## Oxidized phospholipids in human MDA-MB-231 breast cancer cells after 24 h of 1 µM RSL3 versus DMSO

This comparison looks at the longest exposure, 24 h, of MDA-MB-231 triple-negative breast cancer cells to RSL3 or to the DMSO vehicle. RSL3 blocks GPX4, the enzyme that reduces phospholipid hydroperoxides, and so promotes lipid peroxidation and ferroptotic cell death. Oxidized PE, PC and PI species with arachidonoyl (20:4) or adrenoyl (22:4) chains were measured by targeted LC-MS/MS and summed by the number of added oxygens.

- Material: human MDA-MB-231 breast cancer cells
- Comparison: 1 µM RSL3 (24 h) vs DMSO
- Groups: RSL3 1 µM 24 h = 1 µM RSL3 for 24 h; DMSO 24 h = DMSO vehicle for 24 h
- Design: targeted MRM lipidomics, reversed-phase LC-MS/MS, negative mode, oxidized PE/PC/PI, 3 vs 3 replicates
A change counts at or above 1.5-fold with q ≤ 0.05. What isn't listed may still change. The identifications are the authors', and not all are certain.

Of 26 compounds compared, 1 was higher and none lower in “RSL3 1 µM 24 h” than in “DMSO 24 h”.

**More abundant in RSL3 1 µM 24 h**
molecule,fold_change
PE 18:0/22:4;O2 (tentative),3.8x

One species, a PE with an adrenoyl chain and two added oxygens, rises, and its assignment is tentative. After a full day of GPX4 inhibition many cells may have died or adapted, so what remains may not reflect the peak of lipid oxidation.